## Arabidopsis thaliana SPFH/Band 7/PHB domain-containing membrane-associated protein family (At4g27585)

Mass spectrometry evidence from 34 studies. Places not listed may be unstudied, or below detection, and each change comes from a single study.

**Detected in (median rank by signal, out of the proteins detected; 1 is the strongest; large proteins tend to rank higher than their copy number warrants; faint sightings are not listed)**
- cell suspension culture | #130 of 4800 (1 study)
- cultured cells | #460 of 3500 (3 studies, 190 to 730)
- root | #1400 of 7100 (4 studies, 700 to 1700)
- seedling | #1400 of 4200 (10 studies, middle half 1100 to 1900)
- shoot | #1700 of 6000 (3 studies, 1300 to 1900)
- whole plant | #1500 of 4600 (3 studies, 1300 to 1600)
- rosette | #1800 of 4600 (2 studies, 1500 to 2100)
- leaf | #1500 of 3000 (5 studies, 1300 to 2000)
- seedling (Arabidopsis thaliana with Actinacidiphila bryophytorum) | #1400 of 2400 (1 study)
- seedling (Arabidopsis thaliana with Actinacidiphila cocklensis) | #1400 of 2400 (1 study)
- leaf epidermis (Arabidopsis thaliana with Fusarium graminearum) | #1800 of 3600 (1 study)
- leaf epidermis | #2100 of 3700 (1 study)

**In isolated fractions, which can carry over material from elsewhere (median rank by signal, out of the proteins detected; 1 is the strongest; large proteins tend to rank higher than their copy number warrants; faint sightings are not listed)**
- root, plasma membrane | #120 of 4800 (1 study)
- pollen, mitochondria | #130 of 880 (1 study)
- leaf, membranes | #710 of 2600 (1 study)

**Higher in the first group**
- rosette leaves of Arabidopsis thaliana Col-0 plants; combined high light and chilling stress (72 h) vs control conditions, in Col-0: 1.7× (n=3)
- leaves of mature rosette of Arabidopsis thaliana; ciaf1-1 mutant vs wild type Col-0: 1.4× (n=2)
- seedlings of Arabidopsis thaliana Col-0; 150 mM NaCl for 2 days vs untreated, in Col-0: 1.7× (n=3)

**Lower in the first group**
- whole seedlings of Arabidopsis thaliana Col-0 grown 3 days in the dark; 72 h white light vs 0 h (etiolated): 1.6× (n=3)
- whole seedlings of Arabidopsis thaliana Col-0 grown 3 days in the dark; 96 h white light vs 0 h (etiolated): 1.5× (n=3)
- Arabidopsis thaliana Col-0 plants; carbon starvation vs control with carbon: 1.6× (n=4)

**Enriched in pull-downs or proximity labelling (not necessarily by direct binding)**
- mitochondria from flower buds of Arabidopsis thaliana expressing the IMTACT construct; IMTACT affinity-purified vs crude mitochondrial fraction, flower buds: 2.4× (n=4)
- streptavidin pull-downs from biotin-treated rhm1-1 mutant seedlings expressing TurboID-YFP-LTI6b vs streptavidin pull-downs from biotin-treated rhm1-1 mutant seedlings without TurboID construct; TurboID-YFP-LTI6b pull-down vs untagged rhm1-1 background: 5.3× (n=3)